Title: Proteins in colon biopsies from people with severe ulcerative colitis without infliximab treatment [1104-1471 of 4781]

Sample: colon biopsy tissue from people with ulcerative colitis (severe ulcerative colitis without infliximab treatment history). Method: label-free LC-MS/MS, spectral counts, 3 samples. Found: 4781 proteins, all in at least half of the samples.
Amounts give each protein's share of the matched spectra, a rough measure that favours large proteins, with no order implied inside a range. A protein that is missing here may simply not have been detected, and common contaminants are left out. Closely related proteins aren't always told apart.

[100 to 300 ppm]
ABHD14B
ABLIM1
ACOT1
ACTR1A
ADAM10
ADD3
ADPRS
AEBP1
AGFG1
AGRN
AGT
AHNAK2
AHSG
AKR1B10
ALDH16A1
ALDH18A1
ALDOB
ALYREF
ANKFY1
AP1G1
AP3B1
APBB1IP
APOD
ARF6
ARG1
ARHGAP4
ARHGAP45
ARHGEF6
ARSA
ARSB
ASPN
ATAD3A
ATL3
ATOX1
ATP5F1C
ATP5ME
BCAS2
BPI
BSG
BST1
BUB3
C2
CAB39
CAPNS1
CAPRIN1
CARS1
CASP3
CAV1
CBX5
CC2D1A
CCAR2
CD14
CD177
CD55
CD74
CDC42
CDH1
CDH13
CFI
CHI3L1
CIAPIN1
CKMT1A
CLC
CLIC6
CLIP2
CLTA
CLTB
CLU
CNPY3
COL5A1
COLGALT1
COMT
COPS5
CPM
CPSF6
CPXM1
CRYZ
CSK
CSNK2A1
CSRP1
CSRP2
CSTF1
CTBP1
CTSA
CYCS
DCPS
DCXR
DDOST
DDT
DDX19B
DHRS4
DLST
DNAJB1
DOK3
DPYD
DSTN
ECH1
ECI2
EEF1B2
EHBP1L1
EIF2S2
EIF3D
EIF3H
EIF3L
EIF4A3
EIF4G2
EIF5
EML2
EPCAM
EPHX2
ERAP2
ERBIN
ESYT1
EVL
F13B
FAM3D
FAM98B
FAP
FBLIM1
FBLN5
FCHO2
FERMT2
FKBP2
FKBP7
FNBP1
FOLR2
G3BP2
GAK
GBA1
GBE1
GCC2
GCLC
GDI1
GLB1
GLRX3
GMPPB
GNAS
GNE
GOLGA2
GOLIM4
GOLM1
GPA33
GPX4
GRHPR
GRIPAP1
GSTK1
GSTM2
GSTM3
GTF2F2
GYG1
GYS1
H3-3A
HAAO
HAGH
HEBP2
HGS
HIBADH
HIBCH
HK2
HLA-DRB1
HMGB2
HNRNPF
HPCAL1
ICAM1
ICAM3
IDUA
IFI16
IKBIP
ILF2
ILKAP
IMPA1
INPP5D
IPO9
IRF4
ITGA4
ITGA5
ITPA
JCHAIN
KANK2
KHDRBS1
KIF13B
KLKB1
KRAS
L1CAM
LARS1
LOXL2
LSM4
LTBP2
LYPLA2
MARCKS
MCCC2
ME2
MICAL1
MRI1
MRPL13
MUC12
MYO18A
MYO1E
NAA10
NAP1L4
NAPG
NARS1
NASP
NAXD
NBEAL2
NCF1B
NCF4
NCKAP1L
NDUFA12
NDUFA7
NFKB2
NHERF2
NMES1
NOMO2
NPC2
NPLOC4
NPTN
NSUN2
NT5C3A
NUDC
NUP153
NUP50
NUP54
OPTN
OSBP
OXCT1
P0DOX3 Immunoglobulin delta heavy chain
PABPC4
PACSIN2
PADI2
PAICS
PCBP2
PCCA
PCCB
PCYT1A
PDCD6
PDHX
PDIA5
PEA15
PGLYRP1
PGLYRP2
PGM5
PGRMC2
PKP3
PLOD2
PLOD3
PMM2
PMPCB
PNPT1
POF1B
PPIH
PPM1F
PPP1R12C
PPP1R18
PPP2CA
PRG2
PRKAR1A
PROS1
PRPS2
PRRC2A
PSMA2
PSMB10
PSMB3
PSMB4
PSMD10
PSMD13
PSMD3
PSMD4
PSMD6
PTPA
PXN
PYCR1
QKI
RAB10
RAB11FIP1
RAB14
RAB27A
RAB31
RAN
RANBP3
RAP1GDS1
RAVER1
RCN3
RCSD1
RECQL
RPA1
RPL10A
RPL12
RPL14
RPL17
RPL23A
RPL5
RPN2
RPS11
RPS15A
RPS28
RTRAF
RUFY1
S100A10
S100A11
S100A4
SAE1
SAFB
SAR1B
SCARB2
SCG2
SCLY
SEC13
SEC23IP
SEC24A
SERPINB5
SERPINF2
SET
SF1
SF3B1
SFXN1
SGTA
SH3GL1
SH3GLB1
SH3GLB2
SHC1
SIPA1
SLIRP
SNRPA1
SNRPD2
SNX1
SNX5
SNX9
SP100
SPAG9
SRP72
SRRM2
SSBP1
ST13P5
ST14
STK24
STMN1
SUPT5H
TACC1
TCEA1
TCERG1
TCOF1
TIAL1
TIPRL
TKFC
TMPO
TNPO1
TOLLIP
TOM1
TPD52
TPMT
TRIP10
TUBA4A
TXLNA
TXNDC12
U2AF2
UAP1
UBA2
UBA3
UCHL1
UCHL3
UCHL5
UNC13D
UQCRB
VPS26A
WAS
WASHC5
YAP1